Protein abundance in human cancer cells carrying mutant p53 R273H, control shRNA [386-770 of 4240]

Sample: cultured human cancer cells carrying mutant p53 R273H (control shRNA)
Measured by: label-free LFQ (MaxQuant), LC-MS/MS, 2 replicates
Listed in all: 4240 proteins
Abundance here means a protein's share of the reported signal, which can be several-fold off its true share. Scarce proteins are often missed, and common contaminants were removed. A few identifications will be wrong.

| Rank | Gene | Share (%) |
| --- | --- | --- |
| 386 | PDCD11 | 0.051 |
| 387 | HK1 | 0.05 |
| 388 | ALYREF | 0.05 |
| 389 | EIF2S3/EIF2S3B | 0.05 |
| 390 | CYCS | 0.05 |
| 391 | RPL21 | 0.05 |
| 392 | RPS28 | 0.05 |
| 393 | RBM3 | 0.05 |
| 394 | ETFA | 0.049 |
| 395 | NAP1L1 | 0.049 |
| 396 | DDX1 | 0.049 |
| 397 | SUPT16H | 0.049 |
| 398 | NOP56 | 0.049 |
| 399 | RPL37A | 0.049 |
| 400 | RPS25 | 0.049 |
| 401 | TPT1 | 0.049 |
| 402 | PSMA1 | 0.049 |
| 403 | PSMA7 | 0.049 |
| 404 | C1QBP | 0.048 |
| 405 | ACO2 | 0.048 |
| 406 | SF3A3 | 0.047 |
| 407 | HDLBP | 0.047 |
| 408 | DDX46 | 0.047 |
| 409 | COX4I1 | 0.047 |
| 410 | GNB2 | 0.047 |
| 411 | EMD | 0.046 |
| 412 | HNRNPDL | 0.046 |
| 413 | CLIC1 | 0.046 |
| 414 | RCN1 | 0.046 |
| 415 | NT5E | 0.046 |
| 416 | SRRT | 0.046 |
| 417 | CTPS1 | 0.046 |
| 418 | PPA1 | 0.045 |
| 419 | ALDH1B1 | 0.045 |
| 420 | ANXA11 | 0.045 |
| 421 | SNRPD3 | 0.045 |
| 422 | OPA1 | 0.045 |
| 423 | NASP | 0.044 |
| 424 | ANP32A | 0.044 |
| 425 | STOML2 | 0.044 |
| 426 | DBN1 | 0.044 |
| 427 | PRPS1 | 0.044 |
| 428 | ATIC | 0.044 |
| 429 | HNRNPH3 | 0.043 |
| 430 | RPS27 | 0.043 |
| 431 | SDHA | 0.043 |
| 432 | NOP2 | 0.043 |
| 433 | DARS1 | 0.043 |
| 434 | RPS21 | 0.043 |
| 435 | AK2 | 0.043 |
| 436 | SLC3A2 | 0.043 |
| 437 | SPATS2L | 0.043 |
| 438 | PCBP2 | 0.042 |
| 439 | PDLIM1 | 0.042 |
| 440 | ERP29 | 0.042 |
| 441 | PSMA4 | 0.042 |
| 442 | CAV1 | 0.042 |
| 443 | LIMA1 | 0.041 |
| 444 | EPB41L2 | 0.041 |
| 445 | SOD1 | 0.041 |
| 446 | PRMT1 | 0.041 |
| 447 | TCOF1 | 0.041 |
| 448 | LUC7L2 | 0.041 |
| 449 | SFN | 0.041 |
| 450 | STOM | 0.041 |
| 451 | FKBP4 | 0.041 |
| 452 | COPA | 0.041 |
| 453 | PLIN3 | 0.041 |
| 454 | POLR2G | 0.041 |
| 455 | PTGES3 | 0.041 |
| 456 | SRSF3 | 0.041 |
| 457 | CAND1 | 0.041 |
| 458 | RAP1B/RAP1BL | 0.04 |
| 459 | NOMO2/NOMO3 | 0.04 |
| 460 | RPL36A | 0.04 |
| 461 | HP1BP3 | 0.04 |
| 462 | RPA1 | 0.04 |
| 463 | SF1 | 0.04 |
| 464 | BCLAF1 | 0.04 |
| 465 | GARS1 | 0.04 |
| 466 | ATP5PO | 0.04 |
| 467 | MACROH2A1 | 0.039 |
| 468 | ATP5F1C | 0.039 |
| 469 | RPL9 | 0.039 |
| 470 | UGDH | 0.039 |
| 471 | GTF2I | 0.039 |
| 472 | GOLGB1 | 0.039 |
| 473 | PRDX4 | 0.039 |
| 474 | SEPTIN9 | 0.039 |
| 475 | SCP2 | 0.039 |
| 476 | ATP5PD | 0.039 |
| 477 | FAF2 | 0.038 |
| 478 | CBX1 | 0.038 |
| 479 | XPO1 | 0.038 |
| 480 | PNPT1 | 0.038 |
| 481 | DNAJA1 | 0.038 |
| 482 | GCN1 | 0.038 |
| 483 | PSMC2 | 0.038 |
| 484 | EIF4B | 0.038 |
| 485 | PSMC5 | 0.038 |
| 486 | CNBP | 0.038 |
| 487 | SSRP1 | 0.038 |
| 488 | PSMD1 | 0.038 |
| 489 | CDC42 | 0.038 |
| 490 | RANBP2 | 0.038 |
| 491 | RALY | 0.038 |
| 492 | SRP9 | 0.038 |
| 493 | MTRES1 | 0.037 |
| 494 | H2AZ2/H2AZ1 | 0.037 |
| 495 | TRA2B | 0.037 |
| 496 | ARCN1 | 0.037 |
| 497 | UGGT1 | 0.037 |
| 498 | UBA2 | 0.037 |
| 499 | PSMB5 | 0.037 |
| 500 | RPL36 | 0.037 |
| 501 | RARS1 | 0.036 |
| 502 | HDAC2 | 0.036 |
| 503 | AP2B1 | 0.036 |
| 504 | PDHA1 | 0.036 |
| 505 | SAFB2 | 0.036 |
| 506 | SNRPB/SNRPN | 0.036 |
| 507 | IARS2 | 0.036 |
| 508 | XRN2 | 0.035 |
| 509 | MIF | 0.035 |
| 510 | RAD50 | 0.035 |
| 511 | RTCB | 0.035 |
| 512 | CACYBP | 0.035 |
| 513 | SMC3 | 0.035 |
| 514 | DKC1 | 0.035 |
| 515 | PRDX5 | 0.035 |
| 516 | TRMT10C | 0.034 |
| 517 | BANF1 | 0.034 |
| 518 | RCC1 | 0.034 |
| 519 | EIF2S1 | 0.034 |
| 520 | HNRNPUL1 | 0.034 |
| 521 | COPG1 | 0.034 |
| 522 | PLOD1 | 0.034 |
| 523 | PSMA6 | 0.034 |
| 524 | IGF2BP3 | 0.034 |
| 525 | ELAVL1 | 0.034 |
| 526 | DYNLL1 | 0.034 |
| 527 | G6PD | 0.034 |
| 528 | USP7 | 0.033 |
| 529 | BUB3 | 0.033 |
| 530 | HNRNPUL2 | 0.033 |
| 531 | NDUFA8 | 0.033 |
| 532 | PGAM5 | 0.033 |
| 533 | COPB1 | 0.033 |
| 534 | HEXB | 0.033 |
| 535 | ATP5PB | 0.033 |
| 536 | PES1 | 0.033 |
| 537 | APEX1 | 0.033 |
| 538 | EIF3E | 0.033 |
| 539 | COPB2 | 0.033 |
| 540 | RPS24 | 0.032 |
| 541 | STT3A | 0.032 |
| 542 | RPS15A | 0.032 |
| 543 | NME1 | 0.032 |
| 544 | EIF4G2 | 0.032 |
| 545 | MDH1 | 0.032 |
| 546 | SSR4 | 0.032 |
| 547 | PUF60 | 0.032 |
| 548 | H1-0 | 0.032 |
| 549 | POR | 0.032 |
| 550 | TP53BP1 | 0.032 |
| 551 | NACA | 0.032 |
| 552 | HUWE1 | 0.032 |
| 553 | RCC2 | 0.032 |
| 554 | RAB2A | 0.031 |
| 555 | ACTR3 | 0.031 |
| 556 | PRPF6 | 0.031 |
| 557 | MTHFD1 | 0.031 |
| 558 | H3-7 | 0.031 |
| 559 | TARS1 | 0.031 |
| 560 | RECQL | 0.031 |
| 561 | ECI1 | 0.031 |
| 562 | TFAM | 0.031 |
| 563 | SLIRP | 0.031 |
| 564 | GRPEL1 | 0.031 |
| 565 | CHD4 | 0.031 |
| 566 | EIF2S2 | 0.031 |
| 567 | CSNK2A1/CSNK2A3 | 0.031 |
| 568 | NKRF | 0.031 |
| 569 | NDUFAB1 | 0.031 |
| 570 | COX5A | 0.03 |
| 571 | EIF3I | 0.03 |
| 572 | IPO5 | 0.03 |
| 573 | SF3A2 | 0.03 |
| 574 | MT1X/MT2A/MT1G/… | 0.03 |
| 575 | PSMC1 | 0.03 |
| 576 | SMU1 | 0.03 |
| 577 | EIF3L | 0.03 |
| 578 | PSMA3 | 0.03 |
| 579 | SYNE1 | 0.03 |
| 580 | CAT | 0.03 |
| 581 | GTPBP4 | 0.029 |
| 582 | DDB1 | 0.029 |
| 583 | EIF5B | 0.029 |
| 584 | IMPDH2 | 0.029 |
| 585 | UQCRH | 0.029 |
| 586 | HSD17B4 | 0.029 |
| 587 | EMC1 | 0.029 |
| 588 | SEC63 | 0.029 |
| 589 | SAE1 | 0.029 |
| 590 | EIF6 | 0.029 |
| 591 | YWHAB | 0.029 |
| 592 | CPNE3 | 0.029 |
| 593 | EEF1A2 | 0.029 |
| 594 | MRTO4 | 0.029 |
| 595 | ZMPSTE24 | 0.029 |
| 596 | NSDHL | 0.028 |
| 597 | EIF3D | 0.028 |
| 598 | SMARCA1 | 0.028 |
| 599 | PPP2R1A | 0.028 |
| 600 | CAPZB | 0.028 |
| 601 | DIDO1 | 0.028 |
| 602 | SUB1 | 0.028 |
| 603 | SCAMP3 | 0.028 |
| 604 | TIMM44 | 0.028 |
| 605 | FKBP1A | 0.028 |
| 606 | PRKCA | 0.028 |
| 607 | EIF3F | 0.028 |
| 608 | MRPL12 | 0.028 |
| 609 | RHOG | 0.028 |
| 610 | RPL29 | 0.028 |
| 611 | NUP98 | 0.028 |
| 612 | HEATR1 | 0.028 |
| 613 | GNAI2 | 0.028 |
| 614 | LYAR | 0.028 |
| 615 | ME2 | 0.028 |
| 616 | PSMB1 | 0.028 |
| 617 | CNPY2 | 0.028 |
| 618 | MTREX | 0.028 |
| 619 | PSMC6 | 0.027 |
| 620 | ACTA1/ACTC1/ACTG2/… | 0.027 |
| 621 | PSMD13 | 0.027 |
| 622 | CBX5 | 0.027 |
| 623 | RRP9 | 0.027 |
| 624 | ERLIN1 | 0.027 |
| 625 | HM13 | 0.027 |
| 626 | BAG2 | 0.027 |
| 627 | WDR12 | 0.027 |
| 628 | FXR1 | 0.027 |
| 629 | ERO1A | 0.027 |
| 630 | RHOA | 0.027 |
| 631 | BAZ1B | 0.027 |
| 632 | GRSF1 | 0.027 |
| 633 | SUPT6H | 0.027 |
| 634 | DLAT | 0.027 |
| 635 | IDH3A | 0.027 |
| 636 | ASPH | 0.027 |
| 637 | PSMD3 | 0.027 |
| 638 | ATL3 | 0.027 |
| 639 | VPS35 | 0.027 |
| 640 | ST13/ST13P5/ST13P4 | 0.027 |
| 641 | NSFL1C | 0.027 |
| 642 | SLC67A1 | 0.027 |
| 643 | HNRNPH2 | 0.027 |
| 644 | PFKP | 0.027 |
| 645 | SAFB | 0.027 |
| 646 | GDI2 | 0.026 |
| 647 | MTCH2 | 0.026 |
| 648 | GFM1 | 0.026 |
| 649 | HDGF | 0.026 |
| 650 | ACAD9 | 0.026 |
| 651 | CDC5L | 0.026 |
| 652 | BRIX1 | 0.026 |
| 653 | CD109 | 0.026 |
| 654 | PSMA5 | 0.026 |
| 655 | TOMM40 | 0.026 |
| 656 | SEC61A1/SEC61A2 | 0.026 |
| 657 | PRPF40A | 0.026 |
| 658 | SLC25A13 | 0.026 |
| 659 | G3BP1 | 0.026 |
| 660 | AHCYL1/AHCYL2 | 0.026 |
| 661 | BSG | 0.026 |
| 662 | BOP1 | 0.026 |
| 663 | LAMP1 | 0.026 |
| 664 | U2AF1/U2AF1L4 | 0.026 |
| 665 | LONP1 | 0.026 |
| 666 | FAM50A | 0.026 |
| 667 | RPLP1 | 0.026 |
| 668 | LAMP2 | 0.026 |
| 669 | WDR43 | 0.026 |
| 670 | EWSR1 | 0.026 |
| 671 | KPNA2 | 0.026 |
| 672 | RAB6A | 0.026 |
| 673 | DDX23 | 0.025 |
| 674 | GSTO1 | 0.025 |
| 675 | REEP5 | 0.025 |
| 676 | ACIN1 | 0.025 |
| 677 | TPM3 | 0.025 |
| 678 | RBM4 | 0.025 |
| 679 | NUDC | 0.025 |
| 680 | EIF3H | 0.025 |
| 681 | TOR1AIP1 | 0.025 |
| 682 | NDUFS1 | 0.025 |
| 683 | PSMD11 | 0.025 |
| 684 | CYC1 | 0.025 |
| 685 | ANLN | 0.025 |
| 686 | SNRPA | 0.025 |
| 687 | RBM8A | 0.025 |
| 688 | MAPRE1 | 0.025 |
| 689 | LETM1 | 0.025 |
| 690 | TCEA1 | 0.025 |
| 691 | GALNT2 | 0.025 |
| 692 | PSMC3 | 0.025 |
| 693 | LTA4H | 0.025 |
| 694 | ACADM | 0.025 |
| 695 | SEC22B | 0.025 |
| 696 | AGPS | 0.025 |
| 697 | SMC4 | 0.025 |
| 698 | MAP4 | 0.024 |
| 699 | HCFC1 | 0.024 |
| 700 | UQCRFS1 | 0.024 |
| 701 | TPD52L2 | 0.024 |
| 702 | HLA-A | 0.024 |
| 703 | AKAP12 | 0.024 |
| 704 | TBCA | 0.024 |
| 705 | TARDBP | 0.024 |
| 706 | CAPN2 | 0.024 |
| 707 | CCAR1 | 0.024 |
| 708 | MAT2A | 0.024 |
| 709 | PLS3 | 0.024 |
| 710 | RANGAP1 | 0.024 |
| 711 | GART | 0.024 |
| 712 | HMGN1 | 0.024 |
| 713 | COX6B1 | 0.024 |
| 714 | PAICS | 0.024 |
| 715 | SART3 | 0.024 |
| 716 | NUP93 | 0.024 |
| 717 | CPT1A | 0.024 |
| 718 | ABCC1 | 0.024 |
| 719 | EIF4H | 0.024 |
| 720 | GSTP1 | 0.024 |
| 721 | SNU13 | 0.024 |
| 722 | CPNE1 | 0.024 |
| 723 | SNRPD1 | 0.024 |
| 724 | BAIAP2L1 | 0.024 |
| 725 | PAF1 | 0.024 |
| 726 | SMARCC2 | 0.024 |
| 727 | GLS | 0.024 |
| 728 | TCERG1 | 0.023 |
| 729 | DNAJC8 | 0.023 |
| 730 | ADAR | 0.023 |
| 731 | TECR | 0.023 |
| 732 | PLOD2 | 0.023 |
| 733 | IDH3B | 0.023 |
| 734 | DECR1 | 0.023 |
| 735 | SRSF9 | 0.023 |
| 736 | PSMA2 | 0.023 |
| 737 | API5 | 0.023 |
| 738 | RAC1/RAC2 | 0.023 |
| 739 | GLRX3 | 0.023 |
| 740 | PPL | 0.023 |
| 741 | PTPN1 | 0.023 |
| 742 | FABP5 | 0.023 |
| 743 | KIF4A | 0.023 |
| 744 | ATP6V1A | 0.023 |
| 745 | ARPC1B | 0.023 |
| 746 | TRIP12 | 0.023 |
| 747 | CDCP1 | 0.023 |
| 748 | COTL1 | 0.023 |
| 749 | PRDX6 | 0.023 |
| 750 | CCDC47 | 0.023 |
| 751 | DUT | 0.023 |
| 752 | SQSTM1 | 0.023 |
| 753 | LAP3 | 0.022 |
| 754 | ARPC2 | 0.022 |
| 755 | STAT3 | 0.022 |
| 756 | FEN1 | 0.022 |
| 757 | DEK | 0.022 |
| 758 | VARS1 | 0.022 |
| 759 | RBM25 | 0.022 |
| 760 | ELOC | 0.022 |
| 761 | TMEM43 | 0.022 |
| 762 | KARS1 | 0.022 |
| 763 | DHX30 | 0.022 |
| 764 | ANXA6 | 0.022 |
| 765 | EBNA1BP2 | 0.022 |
| 766 | NNT | 0.022 |
| 767 | SARNP | 0.022 |
| 768 | PPM1G | 0.022 |
| 769 | RPL37 | 0.022 |
| 770 | TIMM13 | 0.022 |